Gallus gallus COLEC12, Collectin-12 [F1NIN5]

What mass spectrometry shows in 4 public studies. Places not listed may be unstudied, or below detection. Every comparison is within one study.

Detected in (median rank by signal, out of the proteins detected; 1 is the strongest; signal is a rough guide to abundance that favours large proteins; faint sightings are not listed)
  bursa of Fabricius (Gallus gallus with Reticuloendotheliosis virus); no. 2400 of 5600 (1 study)
  chondrogenic micromass culture; no. 2500 of 5900 (1 study)
  brain; no. 3200 of 6300 (1 study)

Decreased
  day 6 vs day 1 of chondrogenic culture — chondrogenic micromass cultures from chicken embryonic limb bud chondroprogenitor cells — 1.7x (n=3)

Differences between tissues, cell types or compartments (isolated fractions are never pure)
  migrasomes (collagen) vs cell body — Gallus gallus embryo cells — 6.6x higher (n=3)
  migrasomes (trypsin) vs cell body — Gallus gallus embryo cells — 4.2x higher (n=2)